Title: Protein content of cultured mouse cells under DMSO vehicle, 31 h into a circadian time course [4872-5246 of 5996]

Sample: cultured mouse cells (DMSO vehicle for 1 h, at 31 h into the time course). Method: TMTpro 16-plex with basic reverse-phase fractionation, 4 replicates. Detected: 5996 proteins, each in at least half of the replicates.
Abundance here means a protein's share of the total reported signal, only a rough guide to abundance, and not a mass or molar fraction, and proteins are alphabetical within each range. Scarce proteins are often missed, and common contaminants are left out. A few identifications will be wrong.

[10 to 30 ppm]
  Aasdhppt, L-aminoadipate-semialdehyde dehydrogenase-phosphopantetheinyl transferase
  Abcc5, ATP-binding cassette sub-family C member 5
  Abhd10, Palmitoyl-protein thioesterase ABHD10, mitochondrial
  Abhd11, sn-1-specific diacylglycerol lipase ABHD11
  Abhd17b, Alpha/beta hydrolase domain-containing protein 17B
  Accs, 1-aminocyclopropane-1-carboxylate synthase-like protein 1
  Acot1, Acyl-coenzyme A thioesterase 1
  Actr1b, Beta-centractin
  Adgra2, Adhesion G protein-coupled receptor A2
  Agap1, Arf-GAP with GTPase, ANK repeat and PH domain-containing protein 1
  Ago1, Protein argonaute-1
  Agpat1, 1-acyl-sn-glycerol-3-phosphate acyltransferase alpha
  Agpat4, 1-acyl-sn-glycerol-3-phosphate acyltransferase delta
  Akr1c13, Aldo-keto reductase family 1 member C13
  Akt1s1, Proline-rich AKT1 substrate 1
  Alkbh3, Alpha-ketoglutarate-dependent dioxygenase alkB homolog 3
  Amotl2, Angiomotin-like protein 2
  Anapc2, Anaphase-promoting complex subunit 2
  Anapc7, Anaphase-promoting complex subunit 7
  Ank3, Ankyrin-3
  Ankrd28, Serine/threonine-protein phosphatase 6 regulatory ankyrin repeat subunit A
  Anks3, Ankyrin repeat and SAM domain-containing protein 3
  Ankzf1, tRNA endonuclease ANKZF1
  Aplp2, Amyloid beta precursor like protein 2
  Arhgef40, Rho guanine nucleotide exchange factor 40
  Ark2n, Protein ARK2N
  Arl2bp, ADP-ribosylation factor-like protein 2-binding protein
  As3mt, Arsenite methyltransferase
  Atp11c, Phospholipid-transporting ATPase 11C
  Atp2b4, Plasma membrane calcium-transporting ATPase 4
  Avl9, Late secretory pathway protein AVL9 homolog
  B4galt7, Beta-1,4-galactosyltransferase 7
  Babam1, BRISC and BRCA1-A complex member 1
  Bcat2, Branched-chain-amino-acid aminotransferase, mitochondrial
  Bcl7c, B-cell CLL/lymphoma 7 protein family member C
  Bltp3a, Bridge-like lipid transfer protein family member 3A
  Bmi1, Polycomb complex protein BMI-1
  Bnip2, BCL2/adenovirus E1B 19 kDa protein-interacting protein 2
  Brcc3, Lys-63-specific deubiquitinase BRCC36
  Brd3, Bromodomain-containing protein 3
  Brix1, Ribosome biogenesis protein BRX1 homolog
  Ca5b, Carbonic anhydrase 5B, mitochondrial
  Cacul1, CDK2-associated and cullin domain-containing protein 1
  Casc3, Protein CASC3
  Casp7, Caspase-7
  Cbfb, Core-binding factor subunit beta
  Ccdc137, Coiled-coil domain-containing protein 137
  Ccdc25, Coiled-coil domain-containing protein 25
  Ccdc6, Coiled-coil domain-containing protein 6
  Ccnb1, G2/mitotic-specific cyclin-B1
  Ccnc, Cyclin-C
  Ccnl1, Cyclin-L1
  Cdc42ep5, Cdc42 effector protein 5
  Cdk2, Cyclin-dependent kinase 2
  Cercam, Inactive glycosyltransferase 25 family member 3
  Chrd, Chordin
  Chtop, Chromatin target of PRMT1 protein
  Cibar1, CBY1-interacting BAR domain-containing protein 1
  Clca3a2, Chloride channel accessory 3A2
  Clmp, CXADR-like membrane protein
  Cmbl, Carboxymethylenebutenolidase homolog
  Cobl, Protein cordon-bleu
  Cog2, Conserved oligomeric Golgi complex subunit 2
  Coil, Coilin
  Commd8, COMM domain-containing protein 8
  Cox16, Cytochrome c oxidase assembly protein COX16 homolog, mitochondrial
  Cox17, Cytochrome c oxidase copper chaperone
  Crtc3, CREB-regulated transcription coactivator 3
  Csgalnact2, Chondroitin sulfate N-acetylgalactosaminyltransferase 2
  Ctc1, CST complex subunit CTC1
  Cth, Cystathionine gamma-lyase
  Cul7, Cullin-7
  Cyld, Ubiquitin carboxyl-terminal hydrolase CYLD
  Cyp2j6, Cytochrome P450 2J6
  Cyth3, Cytohesin-3
  Daam2, Disheveled-associated activator of morphogenesis 2
  Daxx, Death domain-associated protein 6
  Dcaf10, DDB1- and CUL4-associated factor 10
  Dcun1d5, DCN1-like protein 5
  Ddhd2, Triacylglycerol hydrolase DDHD2
  Dennd1a, DENN domain-containing protein 1A
  Derl1, Derlin-1
  Det1, DET1 homolog
  Dhfr, Dihydrofolate reductase
  Dhx38, Pre-mRNA-splicing factor ATP-dependent RNA helicase PRP16
  Dipk1a, Divergent protein kinase domain 1A
  Dis3l, DIS3-like exonuclease 1
  Dmap1, DNA methyltransferase 1-associated protein 1
  Dnmbp, Dynamin-binding protein
  Dnph1, 5-hydroxymethyl-dUMP N-hydrolase
  Dnttip1, Deoxynucleotidyltransferase terminal-interacting protein 1
  Dop1a, Protein DOP1A
  Dpp9, Dipeptidyl peptidase 9
  Dtnbp1, Dysbindin
  Dync1i1, Cytoplasmic dynein 1 intermediate chain 1
  Dzip1l, Cilium assembly protein DZIP1L
  Eef1akmt2, EEF1A lysine methyltransferase 2
  Eif2ak3, Eukaryotic translation initiation factor 2-alpha kinase 3
  Eif4h, Eukaryotic translation initiation factor 4H
  Elf1, ETS-related transcription factor Elf-1
  Epc1, Enhancer of polycomb homolog 1
  Epn1, Epsin-1
  Ercc2, General transcription and DNA repair factor IIH helicase subunit XPD
  Eri3, ERI1 exoribonuclease 3
  Ess2, Splicing factor ESS-2 homolog
  Exoc6, Exocyst complex component 6
  F8a1, 40-kDa huntingtin-associated protein
  Fam50a, Protein FAM50A
  Fbxo30, F-box only protein 30
  Fkbpl, FK506-binding protein-like
  Fmnl2, Formin-like protein 2
  Fnbp4, Formin-binding protein 4
  Focad, Focadhesin
  Fpgt, Fucose-1-phosphate guanylyltransferase
  Fsaf1, 40S small subunit processome assembly factor 1
  Ftl1, Ferritin light chain 1
  Fyttd1, UAP56-interacting factor
  Gba2, Non-lysosomal glucosylceramidase
  Gcfc2, Intron Large complex component GCFC2
  Gcsh, Glycine cleavage system H protein, mitochondrial
  Gfer, FAD-linked sulfhydryl oxidase ALR
  Gigyf1, GRB10-interacting GYF protein 1
  Gphn, Gephyrin
  Gpkow, G-patch domain and KOW motifs-containing protein
  Gpn1, GPN-loop GTPase 1
  Gpt2, Alanine aminotransferase 2
  Grk2, Beta-adrenergic receptor kinase 1
  Gstm4, Glutathione S-transferase Mu 4
  Gtf2e1, General transcription factor IIE subunit 1
  Gulp1, PTB domain-containing engulfment adapter protein 1
  Hax1, HCLS1-associated protein X-1
  Hdac3, Histone deacetylase 3
  Hdac7, Histone deacetylase 7
  Hectd4, HECT domain E3 ubiquitin protein ligase 4
  Hemk2, Methyltransferase HEMK2
  Hid1, Protein HID1
  Hikeshi, Protein Hikeshi
  Hira, Protein HIRA
  Hsd17b8, (3R)-3-hydroxyacyl-CoA dehydrogenase
  Hsd3b7, 3 beta-hydroxysteroid dehydrogenase type 7
  Hycc1, Hyccin
  Hykk, Hydroxylysine kinase
  Iba57, Iron-sulfur cluster assembly factor IBA57, mitochondrial
  Ifi203, Interferon-activable protein 203
  Ift80, Intraflagellar transport protein 80 homolog
  Il16, Pro-interleukin-16
  Il1rap, Interleukin-1 receptor accessory protein
  Inpp4a, Inositol polyphosphate-4-phosphatase type I A
  Ints11, Integrator complex subunit 11
  Iqcj-Schip1, IQCJ-SCHIP1 readthrough transcript protein
  Iqsec2, IQ motif and SEC7 domain-containing protein 2
  Katna1, Katanin p60 ATPase-containing subunit A1
  Kct2, Keratinocyte-associated transmembrane protein 2
  Kdm5a, Lysine-specific demethylase 5A
  Kif16b, Kinesin-like protein KIF16B
  Kif20a, Kinesin-like protein KIF20A
  Kifap3, Kinesin-associated protein 3
  Kifc1, Kinesin-like protein KIFC1
  Kin, DNA/RNA-binding protein KIN17
  Kit, Mast/stem cell growth factor receptor Kit
  Klf4, Krueppel-like factor 4
  Klhl22, Kelch-like protein 22
  Kri1, Protein KRI1 homolog
  Large1, Xylosyl- and glucuronyltransferase LARGE1
  Ldlrap1, Low density lipoprotein receptor adapter protein 1
  Lhfpl6, LHFPL tetraspan subfamily member 6 protein
  Limk2, LIM domain kinase 2
  Lmo4, LIM domain transcription factor LMO4
  Lpcat1, Lysophosphatidylcholine acyltransferase 1
  Lsm1, U6 snRNA-associated Sm-like protein LSm1
  Man2a2, Alpha-mannosidase 2x
  Map3k20, Mitogen-activated protein kinase kinase kinase 20
  Map3k5, Mitogen-activated protein kinase kinase kinase 5
  Map6, Microtubule-associated protein 6
  Mapk8, Mitogen-activated protein kinase 8
  Marf1, Meiosis regulator and mRNA stability factor 1
  Max, Protein max
  Mcfd2, Multiple coagulation factor deficiency protein 2 homolog
  Mcur1, Mitochondrial calcium uniporter regulator 1
  Me3, NADP-dependent malic enzyme, mitochondrial
  Met, Hepatocyte growth factor receptor
  Mettl14, N(6)-adenosine-methyltransferase non-catalytic subunit METTL14
  Mettl2, tRNA N(3)-cytidine methyltransferase METTL2
  Mff, Mitochondrial fission factor
  Mgat2, Alpha-1,6-mannosyl-glycoprotein 2-beta-N-acetylglucosaminyltransferase
  Mical1, [F-actin]-monooxygenase MICAL1
  Mipep, Mitochondrial intermediate peptidase
  Mon1a, Vacuolar fusion protein MON1 homolog A
  Mrpl23, Large ribosomal subunit protein uL23m
  Mrpl38, Large ribosomal subunit protein mL38
  Mrpl46, Large ribosomal subunit protein mL46
  Mrpl50, Large ribosomal subunit protein mL50
  Mrps6, Small ribosomal subunit protein bS6m
  Mtmr1, Phosphatidylinositol-3-phosphate phosphatase MTMR1
  Mtpap, Poly(A) RNA polymerase, mitochondrial
  Mtrfr, Mitochondrial translation release factor in rescue
  Myl9, Myosin regulatory light polypeptide 9
  N4bp1, NEDD4-binding protein 1
  Naa16, N-alpha-acetyltransferase 16, NatA auxiliary subunit
  Nacc1, Nucleus accumbens-associated protein 1
  Nagpa, N-acetylglucosamine-1-phosphodiester alpha-N-acetylglucosaminidase
  Nckipsd, NCK-interacting protein with SH3 domain
  Ncoa6, Nuclear receptor coactivator 6
  Ndel1, Nuclear distribution protein nudE-like 1
  Ndor1, NADPH-dependent diflavin oxidoreductase 1
  Ndufab1, Acyl carrier protein, mitochondrial
  Ndufaf7, Protein arginine methyltransferase NDUFAF7, mitochondrial
  Ndufb4, NADH dehydrogenase [ubiquinone] 1 beta subcomplex subunit 4
  Nfatc4, Nuclear factor of activated T-cells, cytoplasmic 4
  Ninl, Ninein-like protein
  Nme3, Nucleoside diphosphate kinase 3
  Nme7, Nucleoside diphosphate kinase homolog 7
  Nmnat3, Nicotinamide/nicotinic acid mononucleotide adenylyltransferase 3
  Nmral1, NmrA-like family domain-containing protein 1
  Nol8, Nucleolar protein 8
  Nop9, Nucleolar protein 9
  Npr2, Atrial natriuretic peptide receptor 2
  Nprl3, GATOR1 complex protein NPRL3
  Nrbp2, Nuclear receptor-binding protein 2
  Nt5dc3, 5'-nucleotidase domain-containing protein 3
  Ntan1, Protein N-terminal asparagine amidohydrolase
  Ntaq1, Protein N-terminal glutamine amidohydrolase
  Osbpl3, Oxysterol-binding protein-related protein 3
  Osbpl5, Oxysterol-binding protein-related protein 5
  Ostm1, Osteopetrosis-associated transmembrane protein 1
  Otud7b, OTU domain-containing protein 7B
  Pan2, PAN2-PAN3 deadenylation complex catalytic subunit Pan2
  Pard3b, Partitioning defective 3 homolog B
  Pdcd2l, Programmed cell death protein 2-like
  Pde4a, 3',5'-cyclic-AMP phosphodiesterase 4A
  Pex1, Peroxisomal ATPase PEX1
  Pfkfb3, 6-phosphofructo-2-kinase/fructose-2, 6-biphosphatase 3 splice variant 3
  Phactr4, Phosphatase and actin regulator 4
  Phax, Phosphorylated adapter RNA export protein
  Phf14, PHD finger protein 14
  Phka2, Phosphorylase b kinase regulatory subunit alpha, liver isoform
  Plac9, Placenta-specific protein 9
  Plekha3, Pleckstrin homology domain-containing family A member 3
  Plscr4, Phospholipid scramblase 4
  Plxna2, Plexin-A2
  Plxnb1, Plexin-B1
  Polr1e, DNA-directed RNA polymerase I subunit RPA49
  Ppif, Peptidyl-prolyl cis-trans isomerase F, mitochondrial
  Ppil3, Peptidyl-prolyl cis-trans isomerase-like 3
  Ppm1l, Protein phosphatase 1L
  Ppp1cc, Serine/threonine-protein phosphatase PP1-gamma catalytic subunit
  Ppp2cb, Serine/threonine-protein phosphatase 2A catalytic subunit beta isoform
  Ppp2r2d, Serine/threonine-protein phosphatase 2A 55 kDa regulatory subunit B delta isoform
  Ppp2r3a, 3222402P14Rik protein
  Ppp2r5c, Serine/threonine-protein phosphatase 2A 56 kDa regulatory subunit gamma isoform
  Prcc, Papillary Renal Cell carcinoma (Translocation-associated)
  Prdm2, PR domain zinc finger protein 2
  Prkcb, Protein kinase C beta type
  Prkd1, Serine/threonine-protein kinase D1
  Prmt9, Protein arginine N-methyltransferase 9
  Prpf39, Pre-mRNA-processing factor 39
  Prps2, Ribose-phosphate pyrophosphokinase 2
  Prune1, Exopolyphosphatase PRUNE1
  Pstpip1, Proline-serine-threonine phosphatase-interacting protein 1
  Ptar1, Protein prenyltransferase alpha subunit repeat containing 1
  Ptprm, Receptor-type tyrosine-protein phosphatase mu
  Pwp1, Periodic tryptophan protein 1 homolog
  Q3TQI7, Splicing factor C9orf78 homolog
  Q8K039, Uncharacterized protein KIAA1143 homolog
  Qrich1, Transcriptional regulator QRICH1
  Qtrt1, Queuine tRNA-ribosyltransferase catalytic subunit 1
  R3hdm1, R3H domain containing 1
  Rab3d, Ras-related protein Rab-3D
  Rad17, Cell cycle checkpoint protein RAD17
  Raet1e, Retinoic acid early-inducible protein 1-epsilon
  Rbm33, RNA-binding protein 33
  Reep3, Receptor expression-enhancing protein 3
  Rgs10, Regulator of G-protein signaling 10
  Riok2, Serine/threonine-protein kinase RIO2
  Ripk3, Receptor-interacting serine/threonine-protein kinase 3
  Rnf126, E3 ubiquitin-protein ligase RNF126
  Rnf170, E3 ubiquitin-protein ligase RNF170
  Rnf31, E3 ubiquitin-protein ligase RNF31
  Rnps1, RNA-binding protein with serine-rich domain 1
  Rpe, Ribulose-phosphate 3-epimerase
  Rpia, Ribose-5-phosphate isomerase
  Rpp40, Ribonuclease P protein subunit p40
  Rrp15, RRP15-like protein
  Rrp8, Ribosomal RNA-processing protein 8
  Rrp9, U3 small nucleolar RNA-interacting protein 2
  S100a13, Protein S100-A13
  Saal1, Protein SAAL1
  Sbno1, Protein strawberry notch homolog 1
  Scamp2, Secretory carrier-associated membrane protein 2
  Scap, Sterol regulatory element-binding protein cleavage-activating protein
  Scaper, S phase cyclin A-associated protein in the ER
  Sdhd, Succinate dehydrogenase [ubiquinone] cytochrome b small subunit, mitochondrial
  Selp, P-selectin
  Sh3d19, SH3 domain-containing protein 19
  Sik1, Serine/threonine-protein kinase SIK1
  Sik2, Serine/threonine-protein kinase SIK2
  Sirt5, NAD-dependent protein deacylase sirtuin-5, mitochondrial
  Slc29a3, Equilibrative nucleoside transporter 3
  Slc30a1, Proton-coupled zinc antiporter SLC30A1
  Slc30a7, Zinc transporter 7
  Slc35b2, Adenosine 3'-phospho 5'-phosphosulfate transporter 1
  Slc39a14, Metal cation symporter ZIP14
  Slc7a1, High affinity cationic amino acid transporter 1
  Slc8a1, Sodium/calcium exchanger 1
  Smad1, Mothers against decapentaplegic homolog 1
  Smad5, Mothers against decapentaplegic homolog 5
  Smn1, Survival motor neuron protein
  Smndc1, Survival of motor neuron-related-splicing factor 30
  Snrpc, U1 small nuclear ribonucleoprotein C
  Snrpd1, Small nuclear ribonucleoprotein Sm D1
  Snx15, Sorting nexin-15
  Sorbs2, Sorbin and SH3 domain-containing protein 2
  Spast, Spastin
  Spg11, Spatacsin
  Spred1, Sprouty-related, EVH1 domain-containing protein 1
  Ssh1, Protein phosphatase Slingshot homolog 1
  Ssu72, RNA polymerase II subunit A C-terminal domain phosphatase SSU72
  St3gal2, CMP-N-acetylneuraminate-beta-galactosamide-alpha-2,3-sialyltransferase 2
  Stard3nl, STARD3 N-terminal-like protein
  Stk11, Serine/threonine-protein kinase STK11
  Strn4, Striatin-4
  Surf2, Surfeit locus protein 2
  Szt2, KICSTOR complex protein SZT2
  Tab1, TGF-beta-activated kinase 1 and MAP3K7-binding protein 1
  Tasor2, Protein TASOR 2
  Tbc1d17, TBC1 domain family member 17
  Tbc1d20, TBC1 domain family member 20
  Tcf25, Ribosome quality control complex subunit TCF25
  Tdg, G/T mismatch-specific thymine DNA glycosylase
  Tfpi, Tissue factor pathway inhibitor
  Tha1, L-threonine aldolase
  Them6, Protein THEM6
  Thoc6, THO complex subunit 6 homolog
  Timm23, Mitochondrial import inner membrane translocase subunit Tim23
  Timm8a1, Mitochondrial import inner membrane translocase subunit Tim8 A
  Timp1, Metalloproteinase inhibitor 1
  Tmed8, Protein TMED8
  Tmem131, Transmembrane protein 131
  Tmem147, BOS complex subunit TMEM147
  Tnrc6c, Trinucleotide repeat-containing gene 6C protein
  Topbp1, DNA topoisomerase 2-binding protein 1
  Trappc2l, Trafficking protein particle complex subunit 2-like protein
  Trim3, Tripartite motif-containing protein 3
  Trmt61a, tRNA (adenine(58)-N(1))-methyltransferase catalytic subunit TRMT61A
  Tsc1, Hamartin
  Tsen34, tRNA-splicing endonuclease subunit Sen34
  Ttc9c, Tetratricopeptide repeat protein 9C
  Tti1, TELO2-interacting protein 1 homolog
  Tuft1, Tuftelin
  Txndc11, Thioredoxin domain-containing protein 11
  Ube2e1, Ubiquitin-conjugating enzyme E2 E1
  Ube2g1, Ubiquitin-conjugating enzyme E2 G1
  Ube2q1, Ubiquitin-conjugating enzyme E2 Q1
  Ube3b, Ubiquitin-protein ligase E3B
  Ubn1, Ubinuclein-1
  Ubqln4, Ubiquilin-4
  Ubr7, Putative E3 ubiquitin-protein ligase UBR7
  Ufc1, Ubiquitin-fold modifier-conjugating enzyme 1
  Upk3b, Uroplakin-3b
  Uqcc2, Ubiquinol-cytochrome c reductase complex assembly factor 2
  Usp32, Ubiquitin carboxyl-terminal hydrolase 32
  Vmac, Vimentin-type intermediate filament-associated coiled-coil protein
  Wdr19, WD repeat-containing protein 19
  Wdr41, WD repeat-containing protein 41
  Wwp1, NEDD4-like E3 ubiquitin-protein ligase WWP1
  Xrcc4, DNA repair protein XRCC4
  Yaf2, YY1-associated factor 2
  Zbtb7a, Zinc finger and BTB domain-containing protein 7A
  Zfp91, E3 ubiquitin-protein ligase ZFP91
  Zgpat, Zinc finger CCCH-type with G patch domain-containing protein
  Znf207, BUB3-interacting and GLEBS motif-containing protein ZNF207
  Znf451, E3 SUMO-protein ligase ZNF451
  Znf516, Zinc finger protein 516
  Znf622, Cytoplasmic 60S subunit biogenesis factor ZNF622
  Znf865, Zinc finger protein 865